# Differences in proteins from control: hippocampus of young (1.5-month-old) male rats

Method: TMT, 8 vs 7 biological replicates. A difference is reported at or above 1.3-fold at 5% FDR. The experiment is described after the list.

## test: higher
S100a4 [P05942]: 8.6-fold, 8/8 agree, q=0.0002; Hspb1 [G3V913]: 6.5-fold, 8/8 agree, q=0.0002; Lgals3 [A0A0G2JXN6]: 5-fold, 8/8 agree, q=0.0006; Apod [M0R4S2]: 4.1-fold, 8/8 agree, q=0.0002; S100a3 [P62819]: 3.8-fold, 8/8 agree, q=3e-05; Gpnmb [Q6P7C7]: 3.8-fold, 8/8 agree, q=0.0006; S1pr3 [F1M9D3]: 3.7-fold, 8/8 agree, q=0.0001; Ncf1 [F1M707]: 3.6-fold, 8/8 agree, q=9e-05; Vim [P31000]: 3.4-fold, 8/8 agree, q=0.006; Hspb6 [P97541]: 3.3-fold, 8/8 agree, q=0.0005; Gfap [P47819]: 3.2-fold, 8/8 agree, q=5e-06; B4galt1 [G3V722]: 3.1-fold, 8/8 agree, q=0.0007; Csf1r [A0A0G2KBC4]: 3-fold, 8/8 agree, q=5e-06; Glipr2 [F1M5V2]: 2.9-fold, 8/8 agree, q=0.0001; A2m [P06238]: 2.8-fold, 8/8 agree, q=7e-06; Mt1m [D3ZHV3]: 2.8-fold, 8/8 agree, q=0.0001; Ncf4 [B2RZ98]: 2.8-fold, 8/8 agree, q=0.0002; Edil3 [F1M6P8]: 2.7-fold, 8/8 agree, q=0.0001; Ctsz [Q9R1T3]: 2.6-fold, 8/8 agree, q=5e-05; Capg [Q6AYC4]: 2.6-fold, 8/8 agree, q=0.0002; C2 [Q6MG73]: 2.5-fold, 8/8 agree, q=0.0001; Chi3l1 [Q9WTV1]: 2.4-fold, 8/8 agree, q=2e-05; Ugt1a7 [Q64633]: 2.4-fold, 8/8 agree, q=0.001; Clu [G3V836]: 2.3-fold, 8/8 agree, q=5e-06; Scn7a [F1LQQ7]: 2.2-fold, 8/8 agree, q=0.002; Cnn3 [P37397]: 2.1-fold, 8/8 agree, q=8e-05; S100a6 [P05964]: 2.1-fold, 8/8 agree, q=0.04; Blnk [Q4KM52]: 2.1-fold, 8/8 agree, q=3e-05; Cntf [P20294]: 2.1-fold, 8/8 agree, q=0.002; Flnc [D3ZHA0]: 2.1-fold, 8/8 agree, q=0.0006.
Ptprc [P04157]: 2.1-fold, 8/8 agree, q=0.0002; Klk6 [O54854]: 2-fold, 7/8 agree, q=0.02; Hmox1 [P06762]: 2-fold, 8/8 agree, q=0.001; Mt1 [P02803]: 2-fold, 8/8 agree, q=0.0007; Itgb2 [B2RYB8]: 2-fold, 8/8 agree, q=0.0003; Anxa3 [P14669]: 2-fold, 8/8 agree, q=0.0002; Fcrl2 [F1M652]: 1.9-fold, 8/8 agree, q=0.001; Serping1 [Q6P734]: 1.9-fold, 8/8 agree, q=5e-05; Qdpr [P11348]: 1.9-fold, 8/8 agree, q=0.008; Pla2g7 [Q5M7T7]: 1.9-fold, 8/8 agree, q=0.0002; Lamp2 [P17046]: 1.9-fold, 8/8 agree, q=0.001; Lamp1 [P14562]: 1.9-fold, 8/8 agree, q=0.002; B2m [P07151]: 1.9-fold, 8/8 agree, q=0.0001; Cd74 [P10247]: 1.9-fold, 8/8 agree, q=0.0002; Cd44 [D3ZGF1]: 1.9-fold, 8/8 agree, q=0.001; Lgmn [Q5PPG2]: 1.9-fold, 8/8 agree, q=0.0002; Tf [P12346]: 1.9-fold, 7/8 agree, q=0.02; Fgr [Q6P6U0]: 1.9-fold, 8/8 agree, q=0.001; Lsp1 [Q4QQV6]: 1.9-fold, 8/8 agree, q=0.0002; C1qb [G3V7N9]: 1.9-fold, 8/8 agree, q=0.0003; Cldn9 [Q5PPJ3]: 1.9-fold, 8/8 agree, q=7e-06; Apoe [P02650]: 1.9-fold, 8/8 agree, q=7e-06; Lgals3bp [O70513]: 1.8-fold, 8/8 agree, q=0.0001; Tppp3 [Q5PPN5]: 1.8-fold, 7/8 agree, q=0.01; Plek [A0A0G2K393]: 1.8-fold, 8/8 agree, q=0.001; Mvp [A0A140TAE0]: 1.8-fold, 8/8 agree, q=0.001; Cst3 [P14841]: 1.8-fold, 8/8 agree, q=2e-05; Fcgr2 [Q63203]: 1.8-fold, 8/8 agree, q=3e-05; Lpcat2 [P0C1Q3]: 1.8-fold, 8/8 agree, q=0.0005; Lcp2 [Q920L0]: 1.8-fold, 8/8 agree, q=0.0003.
Cd63 [P28648]: 1.8-fold, 8/8 agree, q=0.004; Rnaset2 [D3ZCH6]: 1.8-fold, 8/8 agree, q=0.0002; Arhgap4 [A0A0G2JVF0]: 1.7-fold, 8/8 agree, q=0.0003; Aif1 [F1LRC2]: 1.7-fold, 8/8 agree, q=0.0002; Ddr1 [Q6MG19]: 1.7-fold, 8/8 agree, q=0.001; Pld4 [G3V904]: 1.7-fold, 8/8 agree, q=0.0007; Lhfpl2 [D4A0X7]: 1.7-fold, 8/8 agree, q=0.005; Slc26a2 [O70531]: 1.7-fold, 8/8 agree, q=0.03; S100a13 [D3ZTB5]: 1.7-fold, 8/8 agree, q=0.0001; Pdlim4 [M0R4H5]: 1.7-fold, 8/8 agree, q=0.0001; Itgam [G3V8L7]: 1.7-fold, 8/8 agree, q=0.002; Clic1 [Q6MG61]: 1.7-fold, 8/8 agree, q=0.002; Adamts4 [D4A0C5]: 1.7-fold, 8/8 agree, q=0.005; Carhsp1 [Q9WU49]: 1.7-fold, 8/8 agree, q=0.006; Gmfg [Q80T18]: 1.7-fold, 8/8 agree, q=0.001; Npc1 [G3V7K5]: 1.6-fold, 8/8 agree, q=0.01; Rab32 [D4AEG2]: 1.6-fold, 8/8 agree, q=0.01; Ctss [D3ZZR3]: 1.6-fold, 8/8 agree, q=0.0001; Igsf1 [Q925N6]: 1.6-fold, 8/8 agree, q=0.0002; Trpm2 [E9PTA2]: 1.6-fold, 8/8 agree, q=0.0005; C1qa [P31720]: 1.6-fold, 8/8 agree, q=0.01; Hpgds [O35543]: 1.6-fold, 8/8 agree, q=0.0007; LOC100910979 [M0RAS6]: 1.6-fold, 8/8 agree, q=0.0001; Fas [F1LWQ2]: 1.6-fold, 8/8 agree, q=0.02; Tcirg1 [G3V887]: 1.6-fold, 8/8 agree, q=0.001; Spock1 [F1M6V6]: 1.6-fold, 8/8 agree, q=0.0002; Fyb1 [D3ZIE4]: 1.6-fold, 8/8 agree, q=0.002; Vwa5a [A0A0H2UH90]: 1.6-fold, 8/8 agree, q=0.0009; Psmb10 [Q4KM35]: 1.6-fold, 8/8 agree, q=0.001; Lyz1 [P00697]: 1.6-fold, 8/8 agree, q=5e-05.
Arpc1b [O88656]: 1.6-fold, 8/8 agree, q=0.003; Itpkb [P42335]: 1.6-fold, 8/8 agree, q=0.001; Unc93b1 [D3ZDJ4]: 1.6-fold, 8/8 agree, q=0.002; Ube2l6 [Q4V8J2]: 1.6-fold, 8/8 agree, q=0.002; Hmgb2 [P52925]: 1.6-fold, 7/8 agree, q=0.04; Pycard [G3V8L1]: 1.6-fold, 8/8 agree, q=0.0006; Gstp1 [P04906]: 1.6-fold, 8/8 agree, q=0.01; Vamp8 [Q9WUF4]: 1.6-fold, 8/8 agree, q=0.002; Mlc1 [D4ABB2]: 1.6-fold, 8/8 agree, q=0.0001; Vav1 [M0R4H8]: 1.6-fold, 8/8 agree, q=0.0004; Slc14a1 [M0R8C6]: 1.5-fold, 8/8 agree, q=8e-06; Dock8 [F1LPG2]: 1.5-fold, 8/8 agree, q=0.002; Plek2 [D4ACD5]: 1.5-fold, 8/8 agree, q=5e-06; Pcna [P04961]: 1.5-fold, 8/8 agree, q=0.003; Bdkrb2 [A0A0H2UI29]: 1.5-fold, 8/8 agree, q=0.0005; Hcls1 [Q68FX4]: 1.5-fold, 8/8 agree, q=0.002; Niban1 [Q9ESN0]: 1.5-fold, 7/8 agree, q=0.02; C1qc [P31722]: 1.5-fold, 8/8 agree, q=0.001; Gbp2 [Q63663]: 1.5-fold, 8/8 agree, q=0.01; Cd38 [Q64244]: 1.5-fold, 8/8 agree, q=0.005; S100a16 [B0BMX3]: 1.5-fold, 8/8 agree, q=9e-05; RT1-A2 [Q6MGB8]: 1.5-fold, 8/8 agree, q=0.02; Rac2 [Q5U1Y2]: 1.5-fold, 8/8 agree, q=0.0007; Dhx58 [D3ZD46]: 1.5-fold, 8/8 agree, q=0.003; Plin4 [M0R7S5]: 1.5-fold, 8/8 agree, q=0.0003; Ptpn6 [P81718]: 1.5-fold, 8/8 agree, q=0.0005; Hk2 [P27881]: 1.5-fold, 8/8 agree, q=0.001; Cp [A0A0G2K9I6]: 1.5-fold, 8/8 agree, q=0.01; Hhip [D3ZGL3]: 1.5-fold, 8/8 agree, q=0.02; Msn [A0A096MK30]: 1.5-fold, 8/8 agree, q=0.009.
Fermt3 [B2GVB9]: 1.5-fold, 8/8 agree, q=0.001; Phyhd1 [Q5BJP9]: 1.5-fold, 8/8 agree, q=4e-05; Ifi47 [F1MAC0]: 1.5-fold, 8/8 agree, q=0.004; Dnase2 [Q9QZK8]: 1.5-fold, 8/8 agree, q=0.0007; Cfh [G3V9R2]: 1.5-fold, 8/8 agree, q=0.0002; Enpp4 [D4A2W1]: 1.5-fold, 7/8 agree, q=0.03; Tjp2 [Q3ZB99]: 1.5-fold, 8/8 agree, q=0.02; Slc12a2 [E9PTX9]: 1.5-fold, 7/8 agree, q=0.02; Fabp7 [P55051]: 1.5-fold, 8/8 agree, q=0.01; Otulinl [Q3B7D8]: 1.5-fold, 8/8 agree, q=0.002; Tagln2 [Q5XFX0]: 1.5-fold, 8/8 agree, q=0.02; Xaf1 [D3ZPQ3]: 1.5-fold, 8/8 agree, q=0.007; Colgalt1 [B1H282]: 1.5-fold, 8/8 agree, q=0.003; Psmb8 [P28064]: 1.5-fold, 8/8 agree, q=0.001; Chadl [F1LVK3]: 1.5-fold, 8/8 agree, q=0.001; Slc2a5 [P43427]: 1.5-fold, 8/8 agree, q=0.008; Tmem59 [D3ZTP3]: 1.5-fold, 8/8 agree, q=0.002; Rnf130 [Q6Y290]: 1.4-fold, 8/8 agree, q=0.004; Gbp6 [F1LW83]: 1.4-fold, 8/8 agree, q=0.0002; Hspb8 [Q9EPX0]: 1.4-fold, 8/8 agree, q=0.02; Fgd2 [D3Z9I3]: 1.4-fold, 8/8 agree, q=0.0006; Ttyh2 [D4A4P8]: 1.4-fold, 8/8 agree, q=0.02; Mcm6 [A9CMB8]: 1.4-fold, 8/8 agree, q=0.008; Lap3 [Q68FS4]: 1.4-fold, 8/8 agree, q=0.0002; Il1rap [F1M9B9]: 1.4-fold, 7/8 agree, q=0.03; Scamp2 [Q5U2U4]: 1.4-fold, 8/8 agree, q=0.007; Fabp4 [Q5XFV4]: 1.4-fold, 8/8 agree, q=0.004; Gatm [A0A140TA89]: 1.4-fold, 8/8 agree, q=0.002; Fcer1g [P20411]: 1.4-fold, 8/8 agree, q=0.001; Naprt [G3V709]: 1.4-fold, 8/8 agree, q=0.004.
Irgm [Q6AYC2]: 1.4-fold, 8/8 agree, q=0.0007; Pgm5 [D3ZVR9]: 1.4-fold, 8/8 agree, q=0.006; Arhgap45 [D4AAI2]: 1.4-fold, 8/8 agree, q=0.003; Parp3 [Q5U2U3]: 1.4-fold, 8/8 agree, q=0.01; Scarb2 [P27615]: 1.4-fold, 8/8 agree, q=0.003; Arhgdib [Q5M860]: 1.4-fold, 8/8 agree, q=0.001; Limk2 [P53670]: 1.4-fold, 8/8 agree, q=0.003; Aebp1 [A0A0H2UHL3]: 1.4-fold, 7/8 agree, q=0.03; Inpp5d [F1M981]: 1.4-fold, 8/8 agree, q=0.0002; Hexb [Q6AXR4]: 1.4-fold, 8/8 agree, q=0.0004; Tcn2 [G3V6K1]: 1.4-fold, 8/8 agree, q=0.005; Ctsl [P07154]: 1.4-fold, 8/8 agree, q=0.01; Efcab14 [D3ZTM7]: 1.4-fold, 8/8 agree, q=0.02; Bloc1s5 [B2GV52]: 1.4-fold, 8/8 agree, q=0.02; Slc35f6 [Q5RKH7]: 1.4-fold, 8/8 agree, q=0.002; Itm2b [Q5XIE8]: 1.4-fold, 8/8 agree, q=0.01; Slc38a2 [Q9JHE5]: 1.4-fold, 8/8 agree, q=0.007; Synm [A0A096MK54]: 1.4-fold, 8/8 agree, q=0.01; Ctsd [P24268]: 1.4-fold, 8/8 agree, q=0.008; Ctsh [A0A0H2UHL6]: 1.4-fold, 8/8 agree, q=0.01; Stat3 [P52631]: 1.4-fold, 8/8 agree, q=0.0009; Bag3 [Q5U2U8]: 1.4-fold, 8/8 agree, q=0.009; Psmb9 [P28077]: 1.4-fold, 8/8 agree, q=0.006; Cndp1 [Q66HG3]: 1.4-fold, 8/8 agree, q=0.001; Wls [Q6P689]: 1.4-fold, 8/8 agree, q=0.002; Znf24 [Q7TNK3]: 1.4-fold, 7/8 agree, q=0.03; C4 [P08649]: 1.4-fold, 8/8 agree, q=0.0002; Bst2 [Q811A2]: 1.4-fold, 8/8 agree, q=0.03; Myo1f [D4A7X9]: 1.4-fold, 8/8 agree, q=0.004; Ampd3 [F1M7Q5]: 1.4-fold, 8/8 agree, q=0.0005.
Lpxn [Q5M852]: 1.4-fold, 8/8 agree, q=0.002; Prkx [Q5BK52]: 1.4-fold, 8/8 agree, q=0.04; Psme1 [Q6P9V7]: 1.4-fold, 8/8 agree, q=0.001; Hspa2 [P14659]: 1.4-fold, 8/8 agree, q=0.008; Plcg2 [P24135]: 1.4-fold, 8/8 agree, q=0.0009; Rchy1 [Q5XIE4]: 1.4-fold, 8/8 agree, q=0.0002; C1s [D4A1S0]: 1.4-fold, 8/8 agree, q=0.0003; Cd48 [P10252]: 1.4-fold, 8/8 agree, q=0.02; Sdc4 [P34901]: 1.4-fold, 8/8 agree, q=7e-05; Aspg [O88202]: 1.4-fold, 8/8 agree, q=0.01; Pcsk5 [P41413]: 1.4-fold, 8/8 agree, q=0.005; Cpne3 [D3ZLA3]: 1.3-fold, 8/8 agree, q=0.0006; Fmnl2 [A0A0G2K132]: 1.3-fold, 8/8 agree, q=0.04; Hsd17b4 [P97852]: 1.3-fold, 8/8 agree, q=0.004; Utp6 [F1M805]: 1.3-fold, 8/8 agree, q=0.0005; Ptbp1 [D3ZB30]: 1.3-fold, 8/8 agree, q=0.01; C3 [M0RBF1]: 1.3-fold, 8/8 agree, q=0.02; Rab13 [P35286]: 1.3-fold, 8/8 agree, q=0.0001; Fbln1 [D3ZQ25]: 1.3-fold, 8/8 agree, q=0.002; Slc25a13 [F1LZW6]: 1.3-fold, 8/8 agree, q=0.02; Fbln2 [G3V6X1]: 1.3-fold, 7/8 agree, q=0.05; Lipa [Q64194]: 1.3-fold, 8/8 agree, q=0.004; Icoslg [F1LVL2]: 1.3-fold, 8/8 agree, q=0.003; Nek6 [P59895]: 1.3-fold, 8/8 agree, q=0.002; Nppc [P55207]: 1.3-fold, 8/8 agree, q=0.03; Sgpl1 [Q8CHN6]: 1.3-fold, 8/8 agree, q=0.02; Arhgap25 [D3ZGL1]: 1.3-fold, 7/8 agree, q=0.009; Gsta3 [P04904]: 1.3-fold, 8/8 agree, q=0.0001; Trim25 [D4A9N5]: 1.3-fold, 8/8 agree, q=0.02; Trip10 [P97531]: 1.3-fold, 8/8 agree, q=0.003.
Plcd3 [D4A978]: 1.3-fold, 8/8 agree, q=0.01; Usp53 [D3ZYY9]: 1.3-fold, 8/8 agree, q=0.0001; Npc2 [F7FJQ3]: 1.3-fold, 8/8 agree, q=0.03; Rhoc [B2RYP0]: 1.3-fold, 7/8 agree, q=0.02; Rig1 [D4ADT5]: 1.3-fold, 8/8 agree, q=0.008; Plod1 [D3ZQ74]: 1.3-fold, 8/8 agree, q=0.01; Ubl3 [Q5BJT2]: 1.3-fold, 7/8 agree, q=0.02; Myo9b [A0A0G2JYG5]: 1.3-fold, 8/8 agree, q=0.02; Marchf3 [Q5XIE5]: 1.3-fold, 8/8 agree, q=0.01; Entpd2 [O35795]: 1.3-fold, 8/8 agree, q=0.0001; Ncoa4 [B1H215]: 1.3-fold, 8/8 agree, q=0.008; Zfp36l2 [D3ZHK9]: 1.3-fold, 8/8 agree, q=0.03; Stat1 [F1M9D6]: 1.3-fold, 8/8 agree, q=0.0007; Psme2 [Q63798]: 1.3-fold, 8/8 agree, q=0.003; Serf1 [A0A096MK48]: 1.3-fold, 8/8 agree, q=0.04; Slc16a1 [P53987]: 1.3-fold, 8/8 agree, q=0.002; Npl [Q66H59]: 1.3-fold, 8/8 agree, q=0.001; Psap [F7EPE0]: 1.3-fold, 8/8 agree, q=0.002; Meaf6 [B0BNB4]: 1.3-fold, 8/8 agree, q=0.0001; Pttg1ip [Q6P767]: 1.3-fold, 8/8 agree, q=0.004; Adgrg6 [A0A0G2JST1]: 1.3-fold, 8/8 agree, q=0.02; Wdfy4 [D4A748]: 1.3-fold, 8/8 agree, q=0.04; Zfp219 [Q66H48]: 1.3-fold, 8/8 agree, q=0.04; Vasp [A0A0G2K9C0]: 1.3-fold, 8/8 agree, q=0.01; Ptgs1 [Q63921]: 1.3-fold, 7/8 agree, q=0.04; Tapbp [Q99JC6]: 1.3-fold, 7/8 agree, q=0.04; Rab43 [Q53B90]: 1.3-fold, 8/8 agree, q=0.02; Slc29a3 [Q80WK7]: 1.3-fold, 8/8 agree, q=0.0001.

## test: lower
Slc9a6 [D3ZJ86]: 6.1-fold, 8/8 agree, q=3e-14; Satb2 [D3ZJ19]: 1.8-fold, 8/8 agree, q=0.04; Anln [D4A0V6]: 1.7-fold, 8/8 agree, q=0.004; Wfs1 [E9PT53]: 1.5-fold, 8/8 agree, q=0.02; Slc9a7 [D3ZCI2]: 1.5-fold, 8/8 agree, q=5e-06; Rgs12 [A0A0G2K326]: 1.5-fold, 8/8 agree, q=0.01; Ninj2 [Q9JHE8]: 1.4-fold, 8/8 agree, q=0.003; Arsa [Q32KK2]: 1.4-fold, 8/8 agree, q=0.0006; Sstr2 [P30680]: 1.3-fold, 8/8 agree, q=0.05; Kcnj10 [P49655]: 1.3-fold, 8/8 agree, q=0.01; Hmgcs1 [P17425]: 1.3-fold, 8/8 agree, q=0.0001; Fstl1 [Q62632]: 1.3-fold, 7/8 agree, q=0.05.

What differed: NHE6 knockout vs wild type. NHE6, encoded by Slc9a6, is an endosomal sodium/proton exchanger that helps set endosomal pH. Loss-of-function mutations in this X-linked gene cause Christianson syndrome, an early-onset neurodegenerative disorder with lysosomal dysfunction. Hippocampi from young male NHE6-null rats were compared with those from wild-type controls by tandem-mass-tag proteomics.

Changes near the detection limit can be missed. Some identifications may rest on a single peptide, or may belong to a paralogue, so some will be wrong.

NHE6 itself is strongly reduced, and the related exchanger NHE7 is modestly lower. Most increases are markers of reactive glia and innate immunity: GFAP, vimentin, S100A4, galectin-3, GPNMB, CSF1R, cathepsin Z, complement C1qA and C2, and the NADPH oxidase subunits p47phox and p40phox. This points to astrocyte and microglial activation already at this young age.